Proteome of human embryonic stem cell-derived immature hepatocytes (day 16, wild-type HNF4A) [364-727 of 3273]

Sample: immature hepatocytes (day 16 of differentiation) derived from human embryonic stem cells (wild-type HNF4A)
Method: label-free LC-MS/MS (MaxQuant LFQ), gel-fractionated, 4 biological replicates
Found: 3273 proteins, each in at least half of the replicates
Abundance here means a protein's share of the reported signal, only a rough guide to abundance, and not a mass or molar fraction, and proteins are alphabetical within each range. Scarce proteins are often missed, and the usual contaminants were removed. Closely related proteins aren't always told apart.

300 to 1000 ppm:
Gene	Name
AARS1	Alanine--tRNA ligase, cytoplasmic
ACOT13	Acyl-coenzyme A thioesterase 13
ACOX1	Peroxisomal acyl-coenzyme A oxidase 1
ACTR2	Actin-related protein 2
ACTR3	Actin-related protein 3
ADH5	Alcohol dehydrogenase class-3
AIFM1	Apoptosis-inducing factor 1, mitochondrial
ALDH7A1	Alpha-aminoadipic semialdehyde dehydrogenase
ANXA11	Annexin A11
APEX1	DNA repair nuclease/redox regulator APEX1
APMAP	Adipocyte plasma membrane-associated protein
ARHGDIA	Rho GDP-dissociation inhibitor 1
ARL6IP5	PRA1 family protein 3
ARL8A	ADP-ribosylation factor-like protein 8A
ASNS	Asparagine synthetase [glutamine-hydrolyzing]
ATP2A2	Sarcoplasmic/endoplasmic reticulum calcium ATPase 2
ATP2B1	Plasma membrane calcium-transporting ATPase 1
ATP5F1D	ATP synthase F(1) complex subunit delta, mitochondrial
BAX	Apoptosis regulator BAX
BTF3	Transcription factor BTF3
BTF3L4	Transcription factor BTF3 homolog 4
CAPNS1	Calpain small subunit 1
CAT	Catalase
CBX3	Chromobox protein homolog 3
CCAR2	Cell cycle and apoptosis regulator protein 2
CD63	CD63 antigen
CKAP4	Cytoskeleton-associated protein 4
COX4I1	Cytochrome c oxidase subunit 4 isoform 1, mitochondrial
CPVL	Probable serine carboxypeptidase CPVL
CSE1L	Exportin-2
CSTB	Cystatin-B
DLAT	Dihydrolipoyllysine-residue acetyltransferase component of pyruvate dehydrogenase complex, mitochondrial
DLD	Dihydrolipoyl dehydrogenase, mitochondrial
EIF4G1	Eukaryotic translation initiation factor 4 gamma 1
ERMP1	Endoplasmic reticulum metallopeptidase 1
ERP44	Endoplasmic reticulum resident protein 44
ESYT1	Extended synaptotagmin-1
FIS1	Mitochondrial fission 1 protein
FUBP1	Far upstream element-binding protein 1
GBF1	Golgi-specific brefeldin A-resistance guanine nucleotide exchange factor 1
GLO1	Lactoylglutathione lyase
GNB1	Guanine nucleotide-binding protein G(I)/G(S)/G(T) subunit beta-1
GRHPR	Glyoxylate reductase/hydroxypyruvate reductase
HDHD3	Haloacid dehalogenase-like hydrolase domain-containing protein 3
HEBP1	Heme-binding protein 1
HMGB1/HMGB1P1	High mobility group protein B1
HNRNPD	Heterogeneous nuclear ribonucleoprotein D0
HNRNPU	Heterogeneous nuclear ribonucleoprotein U
HSPA4	Heat shock 70 kDa protein 4
LAMA5	Laminin subunit alpha-5
LAMTOR2	Ragulator complex protein LAMTOR2
LASP1	LIM and SH3 domain protein 1
LGALS3	Galectin-3
LRPPRC	Leucine-rich PPR motif-containing protein, mitochondrial
LSM8	U6 snRNA-associated Sm-like protein LSm8
MANBA	Beta-mannosidase
MDH1	Malate dehydrogenase, cytoplasmic
MTTP	Microsomal triglyceride transfer protein large subunit
NACA	Nascent polypeptide-associated complex subunit alpha
NAMPT	Nicotinamide phosphoribosyltransferase
NCL	Nucleolin
NCSTN	Nicastrin
NDUFA5	NADH dehydrogenase [ubiquinone] 1 alpha subcomplex subunit 5
NIPSNAP1	Protein NipSnap homolog 1
NRAS	GTPase NRas
NUTF2	Nuclear transport factor 2
OGDH	2-oxoglutarate dehydrogenase complex component E1
PABPC1/PABPC3	Polyadenylate-binding protein 1
PC	Pyruvate carboxylase, mitochondrial
PCBP1	Poly(rC)-binding protein 1
PCMT1	Protein-L-isoaspartate(D-aspartate) O-methyltransferase
PDCD6IP	Programmed cell death 6-interacting protein
PDHB	Pyruvate dehydrogenase E1 component subunit beta, mitochondrial
PGRMC1	Membrane-associated progesterone receptor component 1
PGRMC2	Membrane-associated progesterone receptor component 2
PNP	Purine nucleoside phosphorylase
PSMA6	Proteasome subunit alpha type-6
PSMA7	Proteasome subunit alpha type-7
PSMB5	Proteasome subunit beta type-5
PSMC5	26S proteasome regulatory subunit 8
PSMD13	26S proteasome non-ATPase regulatory subunit 13
PSMD2	26S proteasome non-ATPase regulatory subunit 2
PSMD3	26S proteasome non-ATPase regulatory subunit 3
PSMD7	26S proteasome non-ATPase regulatory subunit 7
PSPH	Phosphoserine phosphatase
PTMA	Prothymosin alpha
PUDP	Pseudouridine-5'-phosphatase
PYGL	Glycogen phosphorylase, liver form
QPRT	Nicotinate-nucleotide pyrophosphorylase [carboxylating]
RAC1	Ras-related C3 botulinum toxin substrate 1
RAD23B	UV excision repair protein RAD23 homolog B
RCN1	Reticulocalbin-1
RDX	Radixin
RPS17	Small ribosomal subunit protein eS17
RPS18	Small ribosomal subunit protein uS13
RPS3	Small ribosomal subunit protein uS3
S100P	Protein S100-P
SARS1	Serine--tRNA ligase, cytoplasmic
SCP2	Sterol carrier protein 2
SEC11A	Signal peptidase complex catalytic subunit SEC11A
SEC31A	Protein transport protein Sec31A
SEC61A1	Protein transport protein Sec61 subunit alpha isoform 1
SFXN1	Sideroflexin-1
SLC12A9	Solute carrier family 12 member 9
SLC17A5	Sialin
SNRPD1	Small nuclear ribonucleoprotein Sm D1
SPAG9	C-Jun-amino-terminal kinase-interacting protein 4
SSB	Lupus La protein
SSBP1	Single-stranded DNA-binding protein, mitochondrial
SSR4	Translocon-associated protein subunit delta
ST13/ST13P5/ST13P4	Hsc70-interacting protein
SUB1	Activated RNA polymerase II transcriptional coactivator p15
TMED5	Transmembrane emp24 domain-containing protein 5
TNFAIP8	Tumor necrosis factor alpha-induced protein 8
TNKS1BP1	182 kDa tankyrase-1-binding protein
TPD52	Tumor protein D52
TPD52L2	Tumor protein D54
TRAP1	Heat shock protein 75 kDa, mitochondrial
TST	Thiosulfate sulfurtransferase
TXNDC5	Thioredoxin domain-containing protein 5
UBE2V1	Ubiquitin-conjugating enzyme E2 variant 1
UBR4	E3 ubiquitin-protein ligase UBR4
UGDH	UDP-glucose 6-dehydrogenase
USO1	General vesicular transport factor p115
UTRN	Utrophin
VAPA	Vesicle-associated membrane protein-associated protein A
YARS1	Tyrosine--tRNA ligase, cytoplasmic
YWHAH	14-3-3 protein eta

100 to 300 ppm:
Symbol	Name
ABCC4	ATP-binding cassette sub-family C member 4
ACADSB	Short/branched chain specific acyl-CoA dehydrogenase, mitochondrial
ACAT1	Acetyl-CoA acetyltransferase, mitochondrial
ACLY	ATP-citrate synthase
ACOT9	Acyl-coenzyme A thioesterase 9, mitochondrial
ACP2	Lysosomal acid phosphatase
ACSS3	Acyl-CoA synthetase short-chain family member 3, mitochondrial
ADD1	Alpha-adducin
ADD3	Gamma-adducin
AKR1B1	Aldo-keto reductase family 1 member B1
ANP32A	Acidic leucine-rich nuclear phosphoprotein 32 family member A
ANXA7	Annexin A7
APOO	MICOS complex subunit MIC26
ARF5	ADP-ribosylation factor 5
ARL1	ADP-ribosylation factor-like protein 1
ARL8B	ADP-ribosylation factor-like protein 8B
ARPC2	Actin-related protein 2/3 complex subunit 2
ARPC3	Actin-related protein 2/3 complex subunit 3
ARPC5	Actin-related protein 2/3 complex subunit 5
ARPC5L	Actin-related protein 2/3 complex subunit 5-like protein
ATIC	Bifunctional purine biosynthesis protein ATIC
ATP2B4	Plasma membrane calcium-transporting ATPase 4
ATP5ME	ATP synthase F(0) complex subunit e, mitochondrial
ATP6V0A1	V-type proton ATPase 116 kDa subunit a 1
ATP6V1A	V-type proton ATPase catalytic subunit A
ATP6V1B2	V-type proton ATPase subunit B, brain isoform
ATP6V1E1	V-type proton ATPase subunit E 1
ATP6V1G1	V-type proton ATPase subunit G 1
B4DLN1	Mitochondrial dicarboxylate carrier
BDH2	Dehydrogenase/reductase SDR family member 6
BIN1	Myc box-dependent-interacting protein 1
BLVRB	Flavin reductase (NADPH)
CA2	Carbonic anhydrase 2
CAD	Multifunctional protein CAD
CALU	Calumenin
CAMK2D	Calcium/calmodulin-dependent protein kinase type II subunit delta
CAPN1	Calpain-1 catalytic subunit
CAPN2	Calpain-2 catalytic subunit
CAPZA1	F-actin-capping protein subunit alpha-1
CAPZB	F-actin-capping protein subunit beta
CARHSP1	Calcium-regulated heat-stable protein 1
CCT2	T-complex protein 1 subunit beta
CCT3	T-complex protein 1 subunit gamma
CCT4	T-complex protein 1 subunit delta
CCT8	T-complex protein 1 subunit theta
CDS2	Phosphatidate cytidylyltransferase 2
CEMIP2	Cell surface hyaluronidase CEMIP2
CISD2	CDGSH iron-sulfur domain-containing protein 2
CLDN6	Claudin-6
CLIC4	Chloride intracellular channel protein 4
CNDP2	Cytosolic non-specific dipeptidase
CNN2	Calponin-2
COL18A1	Collagen alpha-1(XVIII) chain
COPA	Coatomer subunit alpha
COPB1	Coatomer subunit beta
COPG1	Coatomer subunit gamma-1
CRK	Adapter molecule crk
CTH	Cystathionine gamma-lyase
CTNND1	Catenin delta-1
CTSA	Lysosomal protective protein
CTSL	Procathepsin L
CTSZ	Cathepsin Z
CTTN	Src substrate cortactin
DAD1	Dolichyl-diphosphooligosaccharide--protein glycosyltransferase subunit DAD1
DARS1	Aspartate--tRNA ligase, cytoplasmic
DCTN1	Dynactin subunit 1
DCXR	L-xylulose reductase
DECR1	2,4-dienoyl-CoA reductase [(3E)-enoyl-CoA-producing], mitochondrial
DLST	Dihydrolipoyllysine-residue succinyltransferase component of 2-oxoglutarate dehydrogenase complex, mitochondrial
DPP3	Dipeptidyl peptidase 3
DYSF	Dysferlin
ECPAS	Proteasome adapter and scaffold protein ECM29
EDC4	Enhancer of mRNA-decapping protein 4
EGFR	Epidermal growth factor receptor
EIF1	Eukaryotic translation initiation factor 1
EIF4H	Eukaryotic translation initiation factor 4H
EPCAM	Epithelial cell adhesion molecule
F11R	Junctional adhesion molecule A
FABP1	Fatty acid-binding protein, liver
FAM162A	Protein FAM162A
FERMT2	Fermitin family homolog 2
FLOT1	Flotillin-1
FLOT2	Flotillin-2
GBA1	Lysosomal acid glucosylceramidase
GLRX5	Glutaredoxin-related protein 5, mitochondrial
GLS	Glutaminase kidney isoform, mitochondrial
GM2A	Ganglioside GM2 activator
GNAI2	Guanine nucleotide-binding protein G(i) subunit alpha-2
GOLGB1	Golgin subfamily B member 1
GOT1	Aspartate aminotransferase, cytoplasmic
GPD2	Glycerol-3-phosphate dehydrogenase, mitochondrial
GRB2	Growth factor receptor-bound protein 2
GSR	Glutathione reductase, mitochondrial
GSTZ1	Maleylacetoacetate isomerase
GUK1	Guanylate kinase
H1-4/H1-3	Histone H1.4
H2AC14/H2AC12/H2AJ/…	Histone H2A type 1-J
H3BN98	40S ribosomal protein S15a
H4C1	Histone H4
HADHA	Trifunctional enzyme subunit alpha, mitochondrial
HADHB	Trifunctional enzyme subunit beta, mitochondrial
HDGF	Hepatoma-derived growth factor
HIBADH	3-hydroxyisobutyrate dehydrogenase, mitochondrial
HK1	Hexokinase-1
HLA-A	HLA class I histocompatibility antigen, A alpha chain
HNRNPAB	Heterogeneous nuclear ribonucleoprotein A/B
HSD3B1/HSD3B2	3 beta-hydroxysteroid dehydrogenase/Delta 5-->4-isomerase type 1
IPO5	Importin-5
KARS1	Lysine--tRNA ligase
LAMTOR4	Ragulator complex protein LAMTOR4
LAP3	Cytosol aminopeptidase
LGALS3BP	Galectin-3-binding protein
LMAN1	Protein ERGIC-53
LMAN2	Vesicular integral-membrane protein VIP36
LONP1	Lon protease homolog, mitochondrial
LSM2	U6 snRNA-associated Sm-like protein LSm2
LSM3	U6 snRNA-associated Sm-like protein LSm3
LSM4	U6 snRNA-associated Sm-like protein LSm4
LYPLA1	Acyl-protein thioesterase 1
MAP1B	Microtubule-associated protein 1B
MAPRE1	Microtubule-associated protein RP/EB family member 1
MARCKS	Myristoylated alanine-rich C-kinase substrate
MGST1	Microsomal glutathione S-transferase 1
MGST3	Glutathione S-transferase 3, mitochondrial
MIA3	Transport and Golgi organization protein 1 homolog
MLEC	Malectin
MOB1A	MOB kinase activator 1A
MPST	3-mercaptopyruvate sulfurtransferase
MTCH2	Mitochondrial carrier homolog 2
MYDGF	Myeloid-derived growth factor
NAGLU	Alpha-N-acetylglucosaminidase
NAPA	Alpha-soluble NSF attachment protein
NASP	Nuclear autoantigenic sperm protein
NIT2	Omega-amidase NIT2
NOMO2/NOMO3	BOS complex subunit NOMO2
NPM3	Nucleoplasmin-3
NSDHL	Sterol-4-alpha-carboxylate 3-dehydrogenase, decarboxylating
NUP205	Nuclear pore complex protein Nup205
OLA1	Obg-like ATPase 1
PACSIN2	Protein kinase C and casein kinase substrate in neurons protein 2
PAFAH1B2	Platelet-activating factor acetylhydrolase IB subunit alpha2
PAICS	Bifunctional phosphoribosylaminoimidazole carboxylase/phosphoribosylaminoimidazole succinocarboxamide synthetase
PAK2	Serine/threonine-protein kinase PAK 2
PALM2AKAP2	PALM2-AKAP2 fusion protein
PDCD10	Programmed cell death protein 10
PDHA1	Pyruvate dehydrogenase E1 component subunit alpha, somatic form, mitochondrial
PDZK1/PDZK1P1	Na(+)/H(+) exchange regulatory cofactor NHE-RF3
PEPD	Xaa-Pro dipeptidase
PFKP	ATP-dependent 6-phosphofructokinase, platelet type
PFN2	Profilin-2
PGLS	6-phosphogluconolactonase
PGM1	Phosphoglucomutase-1
PGM2	Phosphopentomutase
PHPT1	14 kDa phosphohistidine phosphatase
PON2	Serum paraoxonase/arylesterase 2
PPA1	Inorganic pyrophosphatase
PPA2	Inorganic pyrophosphatase 2, mitochondrial
PPIF	Peptidyl-prolyl cis-trans isomerase F, mitochondrial
PPL	Periplakin
PPP1CA	Serine/threonine-protein phosphatase PP1-alpha catalytic subunit
PPP2CA/PPP2CB	Serine/threonine-protein phosphatase 2A catalytic subunit alpha isoform
PPT1	Palmitoyl-protein thioesterase 1
PRKAR2A	cAMP-dependent protein kinase type II-alpha regulatory subunit
PRMT1	Protein arginine N-methyltransferase 1
PSAP	Prosaposin
PSMA1	Proteasome subunit alpha type-1
PSMA3	Proteasome subunit alpha type-3
PSMA4	Proteasome subunit alpha type-4
PSMC1	26S proteasome regulatory subunit 4
PSMC2	26S proteasome regulatory subunit 7
PSMC4	26S proteasome regulatory subunit 6B
PSMC6	26S proteasome regulatory subunit 10B
PSMD1	26S proteasome non-ATPase regulatory subunit 1
PSMD14	26S proteasome non-ATPase regulatory subunit 14
PSMD6	26S proteasome non-ATPase regulatory subunit 6
PSME1	Proteasome activator complex subunit 1
PTPN23	Tyrosine-protein phosphatase non-receptor type 23
RAB5A	Ras-related protein Rab-5A
RAB5B	Ras-related protein Rab-5B
RALB	Ras-related protein Ral-B
RAP2C	Ras-related protein Rap-2c
REEP5	Receptor expression-enhancing protein 5
REXO2	Oligoribonuclease, mitochondrial
RPLP1	Large ribosomal subunit protein P1
RPS10	Small ribosomal subunit protein eS10
RPS13	Small ribosomal subunit protein uS15
RPS16	Small ribosomal subunit protein uS9
RPS20	Small ribosomal subunit protein uS10
RPS21	Small ribosomal subunit protein eS21
RTN3	Reticulon-3
SARNP	SAP domain-containing ribonucleoprotein
SCAMP2	Secretory carrier-associated membrane protein 2
SDHA	Succinate dehydrogenase [ubiquinone] flavoprotein subunit, mitochondrial
SEC23A	Protein transport protein Sec23A
SERPINB9	Serpin B9
SH3BGRL3	SH3 domain-binding glutamic acid-rich-like protein 3
SLC16A1	Monocarboxylate transporter 1
SLC19A3	Thiamine transporter 2
SLC25A11	Mitochondrial 2-oxoglutarate/malate carrier protein
SLC25A13	Electrogenic aspartate/glutamate antiporter SLC25A13, mitochondrial
SLC25A24	Mitochondrial adenyl nucleotide antiporter SLC25A24
SLC25A4	ADP/ATP translocase 1
SLC7A5	Large neutral amino acids transporter small subunit 1
SNAP23	Synaptosomal-associated protein 23
SNRNP200	U5 small nuclear ribonucleoprotein 200 kDa helicase
SNRPD2	Small nuclear ribonucleoprotein Sm D2
SNRPD3	Small nuclear ribonucleoprotein Sm D3
SNX12	Sorting nexin-12
SNX2	Sorting nexin-2
SNX3	Sorting nexin-3
SPNS1	Protein spinster homolog 1
SRI	Sorcin
SRP14	Signal recognition particle 14 kDa protein
STBD1	Starch-binding domain-containing protein 1
STIP1	Stress-induced-phosphoprotein 1
STMN1	Stathmin
STOML2	Stomatin-like protein 2, mitochondrial
STT3A	Dolichyl-diphosphooligosaccharide--protein glycosyltransferase subunit STT3A
STX3	Syntaxin-3
STX7	Syntaxin-7
STXBP2	Syntaxin-binding protein 2
TARS1	Threonine--tRNA ligase 1, cytoplasmic
TM9SF3	Transmembrane 9 superfamily member 3
TMED9	Transmembrane emp24 domain-containing protein 9
TMEM256	Transmembrane protein 256
TMEM33	Transmembrane protein 33
TNPO1	Transportin-1
TOMM40	Mitochondrial import receptor subunit TOM40 homolog
TP53BP1	TP53-binding protein 1
TRIM28	Transcription intermediary factor 1-beta
TUBB3	Tubulin beta-3 chain
TUFM	Elongation factor Tu, mitochondrial
UBE2D3	Ubiquitin-conjugating enzyme E2 D3
VAMP3	Vesicle-associated membrane protein 3
VBP1	Prefoldin subunit 3
YBX1	Y-box-binding protein 1